# TPBG – Trophoblast glycoprotein, Homo sapiens (entries 1 to 266 of 533)

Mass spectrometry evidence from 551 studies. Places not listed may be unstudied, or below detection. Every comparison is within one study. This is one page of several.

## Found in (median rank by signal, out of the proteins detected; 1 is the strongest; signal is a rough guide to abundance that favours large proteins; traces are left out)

brainstem organoids  #430 of 3000 (1 study)
PEO1 cells  #930 of 6300 (1 study)
cultured adipocytes  #950 of 6000 (1 study)
gingival fibroblasts (Homo sapiens with Human alphaherpesvirus 1)  #920 of 5200 (1 study)
embryoid bodies  #1100 of 7200 (1 study)
iPSC-derived midbrain progenitor cells  #1100 of 6700 (1 study)
brain organoids (Homo sapiens with Oropouche virus)  #1000 of 5200 (1 study)
CHME3 cells  #920 of 3800 (1 study)
CHP-212 cells  #650 of 1900 (1 study)
H4 cells  #1100 of 5100 (1 study)
metastatic pancreatic ductal adenocarcinoma tumor  #1300 of 7000 (1 study)
articular chondrocytes  #1300 of 7200 (1 study)
aortic smooth muscle cells  #1200 of 5300 (1 study)
hepatic stellate cells  #1300 of 6400 (1 study)
HFF-1 cells (Homo sapiens with Monkeypox virus)  #900 of 3000 (1 study)
SCC-25 cells  #950 of 3300 (1 study)
MCF7 and T47D cells  #1500 of 7400 (1 study)
PSN1 cells  #1600 of 8900 (1 study)
limbal epithelial stem cells  #1100 of 4100 (1 study)
IMR-90 cells  #1600 of 7500 (1 study)
placenta barrier model  #1500 of 7000 (1 study)
HCA2 fibroblasts  #830 of 2000 (1 study)
telencephalic organoids  #1500 of 5900 (1 study)
HFF cells infected with parasites (Toxoplasma gondii with Homo sapiens)  #1200 of 4000 (1 study)
SU.86.86 cells  #1700 of 7900 (1 study)
HFF-1 cells (Homo sapiens with Human betaherpesvirus 5)  #1400 of 5100 (1 study)
iPSC-derived astrocytes  #1600 of 6800 (2 studies, 1100 to 2100)
2-cell embryo  #1600 of 6100 (1 study)
BJ-5ta cells  #1600 of 6400 (1 study)
dermal fibroblasts  #1500 of 5700 (9 studies, middle half 1400 to 2900)
KYSE-270 cells  #1900 of 8300 (1 study)
germinal vesicle oocytes  #1600 of 6000 (1 study)
induced hepatocytes  #1600 of 5900 (1 study)
cancer-associated fibroblasts  #1800 of 6700 (2 studies, 1300 to 2300)
neural stem cell spheroids  #1100 of 2600 (1 study)
skin fibroblasts  #1400 of 4300 (6 studies, 280 to 2600)
amnion  #990 of 2100 (1 study)
mesenchymal stem cells  #1700 of 6300 (3 studies, 940 to 3200)
OECM-1 cells  #1800 of 6700 (1 study)
chorionic villi  #850 of 1500 (1 study)
bone marrow mesenchymal stem cells  #1400 of 4000 (3 studies, 1000 to 2400)
MCF-7 cells  #1500 of 4700 (27 studies, middle half 1200 to 2400)
diffuse intrinsic pontine glioma cells  #1400 of 3800 (1 study)
olfactory neuroepithelial cells  #1200 of 2900 (1 study)
NCI-H660 cells  #2200 of 9500 (1 study)
synovial fibroblasts  #1500 of 4100 (2 studies, 950 to 2000)
myospheres  #1200 of 2500 (1 study)
skeletal muscle myotubes  #1400 of 3400 (2 studies, 1000 to 1700)
TT cells  #2100 of 8100 (1 study)
trophectoderm stem cells  #1300 of 3000 (1 study)
placenta  #1200 of 2500 (1 study)
OVCAR-8 cells  #1800 of 6000 (1 study)
SF188 cells  #1200 of 2800 (1 study)
foreskin fibroblasts  #1300 of 3000 (3 studies, 820 to 2800)
DU145 cells  #1900 of 6200 (2 studies, 1700 to 2000)
OV231 cells  #2000 of 7200 (1 study)
N/TERT-1 keratinocytes  #2000 of 6900 (1 study)
bone marrow stromal stem cells  #1500 of 3700 (1 study)
fibroblasts (Homo sapiens with Human betaherpesvirus 5)  #2100 of 6900 (1 study)
3D bone model  #1500 of 3300 (1 study)
dental pulp stem cells  #1700 of 4400 (1 study)
pluripotent stem cell-derived neurons  #1600 of 4100 (1 study)
ACH-3P cells  #1300 of 2600 (1 study)
cytotrophoblast progenitor cells  #1400 of 2900 (1 study)
CuFi-5 cells  #1600 of 3700 (1 study)
H441 cells  #2200 of 7600 (3 studies, 1800 to 2700)
cerebral organoids  #1900 of 5400 (9 studies, middle half 660 to 2900)
NCI-H2030 cells  #2000 of 5600 (2 studies, 1200 to 2700)
U-87 MG cells  #2300 of 7400 (3 studies, 1200 to 2300)
bone marrow mesenchymal progenitor cells  #1600 of 3500 (1 study)
HFF-1 cells  #1800 of 4700 (4 studies, 940 to 2400)
coronary artery smooth muscle cells  #1600 of 3600 (2 studies, 1500 to 1700)
carotid artery  #1200 of 2200 (1 study)
keratinocytes  #1700 of 4200 (5 studies, 1100 to 2400)
A431 cells  #2400 of 7900 (3 studies, 1900 to 2700)
MDA-MB-415 cells  #1700 of 4000 (1 study)
HCC1937 cells  #1700 of 4100 (1 study)
HT-1080 cells  #2500 of 8200 (3 studies, 1900 to 4900)
N/TERT keratinocytes  #1900 of 4700 (1 study)
MRC-5 cells  #1700 of 3600 (2 studies, 680 to 2700)
HCT-15 cells  #2100 of 5900 (2 studies, 1300 to 3000)
WI-38 cells  #1400 of 2500 (1 study)
Tig120 fibroblasts  #1600 of 3500 (1 study)
fibroblasts  #2300 of 6800 (5 studies, 1300 to 3900)
hTERT-BJ-5ta fibroblasts  #1400 of 2300 (1 study)
HBLAK cells  #1400 of 2400 (1 study)
EBC-1 cells  #2100 of 5000 (2 studies, 1100 to 3000)
1BR3-hTERT cells  #2500 of 7400 (1 study)
BxPC-3 cells  #1700 of 3400 (2 studies)
BJ fibroblasts  #1500 of 2500 (1 study)
bile duct  #2000 of 4600 (1 study)
SiHa cells (Homo sapiens with Human papillomavirus type 16)  #1900 of 3900 (1 study)
aortic valve  #1900 of 3800 (1 study)
ReN-derived astrocytes  #1500 of 2300 (1 study)
HSC-6 cells  #1700 of 3200 (1 study)
NCI-H292 cells  #1400 of 2000 (1 study)
DKFZ-BT66 cells  #2300 of 5700 (1 study)
bone marrow mesenchymal stromal cells  #2200 of 4800 (2 studies, 2000 to 2300)
adipose-derived stem cells  #1700 of 3100 (1 study)
liver sinusoidal endothelial cells  #2600 of 6800 (1 study)
substantia nigra  #2300 of 5200 (1 study)
iPSC-derived midbrain dopaminergic neurons  #2600 of 6800 (2 studies, 2200 to 3000)
CaOV3 cells  #2200 of 5000 (1 study)
SCaBER cells  #2300 of 5400 (1 study)
MRC-5 cells (Homo sapiens with Simian adenovirus Y25 with Severe acute respiratory syndrome coronavirus 2)  #2400 of 5900 (1 study)
SW1710 cells  #1600 of 2500 (1 study)
carotid atherosclerotic plaque  #2100 of 4400 (1 study)
jejunal enteroids  #2600 of 6700 (1 study)
Ewing sarcoma cells  #2800 of 7300 (1 study)
iPSC-derived cardioids  #2200 of 4600 (1 study)
BT-20 cells  #2500 of 6000 (2 studies, 1900 to 3100)
A549-ACE2 cells (Homo sapiens with Severe acute respiratory syndrome-related coronavirus)  #2500 of 5700 (1 study)
bronchial epithelial cells  #2400 of 5500 (1 study)
mesangial cells  #2700 of 6800 (1 study)
BT-549 cells  #2700 of 7000 (3 studies, 2500 to 4400)
OE33 cells  #2200 of 4600 (2 studies, 1800 to 2600)
PC-3 cells  #2700 of 6600 (8 studies, middle half 2000 to 3200)
SaOS-2 cells  #2400 of 5400 (2 studies, 1800 to 3100)
iPSC-derived cardiac cells  #2800 of 6800 (1 study)
H226 cells  #1900 of 3100 (1 study)
LPS141 cells  #2700 of 6600 (1 study)
HFFF2 cells  #2700 of 6700 (1 study)
HGEK-16 gingival keratinocytes (Homo sapiens with Aggregatibacter actinomycetemcomitans)  #1900 of 3300 (1 study)
MDA-MB-231 cells  #2500 of 5300 (16 studies, middle half 1500 to 3400)
organotypic epidermis  #2800 of 6700 (1 study)
bronchial epithelial cells (Homo sapiens with Severe acute respiratory syndrome-related coronavirus)  #2500 of 5400 (1 study)
SCC61 cells  #2000 of 3300 (1 study)
MDA-MB-468 cells  #2700 of 6200 (4 studies, 1900 to 3200)
pancreatic cancer cells  #2700 of 6300 (1 study)
midbrain organoids  #2300 of 4400 (2 studies, 980 to 3600)
cerebral cortex  #2700 of 6200 (2 studies, 1700 to 3800)
breast  #3000 of 7300 (1 study)
PNT1A cells  #2600 of 5300 (1 study)
MFM223 and MDA-MB-231 cells  #2900 of 6900 (1 study)
Calu-3 cells  #3100 of 7400 (2 studies, 3000 to 3100)
HGEK-16 gingival keratinocytes (Homo sapiens with Aggregatibacter aphrophilus)  #2100 of 3300 (1 study)
valve interstitial cells  #3100 of 7600 (1 study)
bronchial epithelial cells (Homo sapiens with Severe acute respiratory syndrome coronavirus 2)  #2600 of 5400 (1 study)
AC16 cells  #2900 of 6500 (2 studies)
SUM159PT cells  #2700 of 5500 (5 studies, 490 to 3600)
KGN cells  #2400 of 4600 (2 studies, 2300 to 2600)
293T cells  #2000 of 3200 (1 study)
Panc-1 cells  #3100 of 7200 (4 studies, 2500 to 4100)
skeletal muscle fibers  #2100 of 3200 (1 study)
DKFZ-BT40 cells  #2800 of 5600 (1 study)
ABC-1 cells  #2100 of 3300 (1 study)
H1299 cells  #2800 of 5900 (2 studies, 2100 to 3600)
iPSC-derived endothelial cells  #3100 of 6700 (1 study)
glioblastoma cells  #3500 of 8700 (2 studies, 3300 to 3600)
2102Ep cells  #2100 of 3200 (1 study)
HFFF2 cells (Homo sapiens with Human betaherpesvirus 5)  #3100 of 6800 (1 study)
SK-N-SH cells (Homo sapiens with Severe acute respiratory syndrome coronavirus 2)  #2600 of 4600 (1 study)
MO3.13 cells  #2100 of 3100 (1 study)
A375 cells  #3000 of 6400 (6 studies, 2300 to 5500)
A549-ACE2 cells (Homo sapiens with Severe acute respiratory syndrome coronavirus 2)  #2900 of 5700 (1 study)
LX-2 cells  #3200 of 7300 (2 studies, 3100 to 3400)
temporal artery  #2500 of 4200 (1 study)
NCI-H1975 cells  #3400 of 7900 (1 study)
pancreatic stellate cells  #2500 of 4200 (1 study)
Calu-3 cells (Homo sapiens with Severe acute respiratory syndrome coronavirus 2)  #3400 of 7400 (3 studies, 3000 to 4300)
LM2 cells  #3400 of 7400 (1 study)
HSMM-C3 cells  #2500 of 4100 (1 study)
skin organoid epidermis  #3300 of 7100 (1 study)
hESC-derived organoids  #3300 of 7200 (1 study)
SW480 cells  #3300 of 6900 (5 studies, 2100 to 5100)
giant cell tumor of bone cells  #3300 of 7000 (1 study)
T-REx-293 cells  #3300 of 7100 (2 studies, 2100 to 4500)
BeWo b30 cells  #2500 of 4000 (1 study)
osteoblasts  #3300 of 7100 (1 study)
iPSC-derived macrophages  #3800 of 9100 (1 study)
neural stem cells  #3700 of 8400 (2 studies, 2800 to 4600)
cultured cancer cells  #3700 of 8300 (1 study)
HaCaT cells (Homo sapiens with Human alphaherpesvirus 1)  #3100 of 5800 (1 study)
MEG-01 cells  #3500 of 7300 (2 studies, 2100 to 4900)
HCCLM3 cells  #3100 of 5800 (1 study)
T47D cells  #3100 of 5900 (3 studies, 3100 to 3800)
intracellular in epithelial cells (Pseudomonas aeruginosa with Homo sapiens)  #2600 of 4200 (1 study)
HLE-B3 cells  #2800 of 4600 (1 study)
induced pluripotent stem cells  #3600 of 7700 (10 studies, middle half 3000 to 4200)
Hs 578T cells  #3100 of 5800 (1 study)
HaCaT cells  #3700 of 8400 (3 studies, 2900 to 5200)
A673 cells  #3200 of 5900 (2 studies, 2800 to 3500)
A549-ACE2 cells  #3100 of 5700 (1 study)
breast tumor  #3100 of 5700 (2 studies, 2300 to 3900)
thoracic aorta  #3400 of 6800 (1 study)
EGI-1 cells  #3100 of 5800 (1 study)
cortical organoids  #2900 of 4800 (3 studies, 2200 to 3200)
Kasumi-1 cells  #2800 of 4500 (1 study)
DLD-1 cells  #3900 of 8900 (3 studies, 2100 to 4300)
RPE1 cells  #3000 of 5100 (2 studies, 2800 to 3200)
A549 cells (Homo sapiens with Influenza A virus)  #3900 of 8800 (2 studies, 3700 to 4200)
U251 cells  #3100 of 5400 (3 studies, 2400 to 4400)
RH36 cells  #2800 of 4300 (1 study)
TIG-3 cells  #3500 of 6700 (1 study)
peripheral blood leukemia cells  #3300 of 5800 (1 study)
HEK293 cells  #3600 of 7000 (22 studies, middle half 2400 to 4500)
MelJuSo cells  #3500 of 6700 (1 study)
cholangiocytes  #3800 of 7500 (1 study)
pericytes (Homo sapiens with Severe acute respiratory syndrome coronavirus 2)  #3500 of 6500 (1 study)
OVCAR-3 cells  #4000 of 8700 (2 studies, 3200 to 4900)
patient-derived tumoroids  #3500 of 6600 (1 study)
Flp-In 293 cells  #3800 of 7700 (1 study)
pericytes (Homo sapiens with Human immunodeficiency virus 1 with Severe acute respiratory syndrome coronavirus 2)  #3500 of 6500 (1 study)
iPSC-derived cardiomyocytes  #3600 of 6500 (3 studies, 3200 to 4900)
hTERT RPE-1 cells  #3900 of 7800 (2 studies, 3100 to 4700)
HCT116 cells  #3700 of 7000 (12 studies, middle half 3200 to 4800)
HBEC3-KT cells  #3000 of 4600 (1 study)
1321N1 cells  #4600 of 11000 (1 study)
fibroblasts (Homo sapiens with Murine respirovirus)  #3800 of 7300 (1 study)
cancer cell lines  #3600 of 6600 (1 study)
HFFF-TERT fibroblasts (Homo sapiens with Human betaherpesvirus 5)  #3700 of 7000 (2 studies, 3000 to 4500)
MCF10A cells  #3700 of 6800 (6 studies, 2000 to 4000)
GAMG cells  #3800 of 7000 (2 studies, 3600 to 3900)
oral squamous cell carcinoma  #3000 of 4600 (1 study)
A549 cells  #3900 of 7400 (16 studies, middle half 2900 to 4300)
HFFF-TERT fibroblasts (Homo sapiens with human cytomegalovirus)  #3400 of 5800 (1 study)
Huh7 xenograft tumor (Homo sapiens with Mus musculus)  #3000 of 4400 (1 study)
U2OS cells  #3900 of 7400 (7 studies, 2000 to 5400)
Caco-2 cells (Homo sapiens with Severe acute respiratory syndrome coronavirus 2)  #4000 of 7400 (1 study)
prostate cancer cells  #4200 of 8400 (2 studies, 2000 to 6500)
BT-474 cells  #3600 of 6100 (3 studies, 3000 to 4100)
Caco-2 cells  #4000 of 7400 (1 study)
SH-SY5Y cells  #4100 of 8000 (6 studies, 1300 to 6700)
skin  #3400 of 5400 (1 study)
EA.hy926 cells  #4100 of 7900 (2 studies, 3800 to 4400)
T24 cells  #4100 of 7700 (2 studies, 3600 to 4600)
trophoblast stem cells  #3400 of 5200 (2 studies, 2800 to 4000)
DAOY cells  #3600 of 5900 (2 studies, 2900 to 4400)
low-grade serous ovarian carcinoma cell lines  #3500 of 5500 (1 study)
proximal tubular epithelial cells  #3800 of 6400 (1 study)
pancreatic islets  #3300 of 4700 (1 study)
BT40 cells  #3200 of 4600 (1 study)
Ishikawa cells  #3900 of 6800 (1 study)
Huh7 cells  #4100 of 7400 (3 studies, 3300 to 6100)
BLM cells  #4200 of 7700 (1 study)
HEK293T cells  #3800 of 6400 (13 studies, middle half 2900 to 4100)
mammary xenograft tumor (Homo sapiens with Mus musculus)  #4300 of 8100 (1 study)
lung adenocarcinoma cells  #4100 of 7100 (2 studies, 2700 to 5500)
aortic endothelial cells  #4500 of 8600 (1 study)
embryonic stem cells  #4100 of 6900 (5 studies, 1500 to 6300)
HUVEC-CS cells  #3800 of 5900 (1 study)
MDA-MB-231-LM2 cells  #3700 of 5600 (1 study)
HEK293 Flp-In cells  #4500 of 8400 (1 study)
QBI-293 cells  #4100 of 7000 (1 study)
pericytes  #4000 of 6500 (1 study)
colorectal cancer organoids  #4000 of 6400 (1 study)
craniopharyngioma  #3600 of 5300 (1 study)
ARPE-19 cells  #4600 of 8300 (1 study)
KM12 cells  #3700 of 5500 (2 studies, 2900 to 4600)
jejunal mucosa  #4100 of 6400 (1 study)
synovial membrane  #4200 of 7000 (1 study)
THP-1 macrophages  #3800 of 5500 (1 study)
lentoid bodies  #4800 of 8700 (1 study)
umbilical vein endothelial cells  #4200 of 6500 (1 study)
tumor pericytes  #3900 of 5600 (1 study)
gastric cancer cell lines  #4500 of 7500 (1 study)
pancreatic tumor  #4500 of 7600 (1 study)
osteosarcoma cells  #4400 of 7100 (1 study)
liver endothelial cells  #4800 of 8400 (1 study)
fibroblasts (Homo sapiens with human cytomegalovirus)  #4300 of 6600 (1 study)
HUVEC  #4600 of 7500 (2 studies, 4200 to 5100)
tumor  #4300 of 6200 (1 study)
NCI-H1568 cells  #4600 of 7200 (1 study)
HAP1 cells  #4600 of 7200 (8 studies, middle half 4300 to 4800)
SNU-C5 cells (Homo sapiens with Escherichia coli)  #5200 of 9100 (1 study)
MD55A3 cells  #4800 of 7700 (1 study)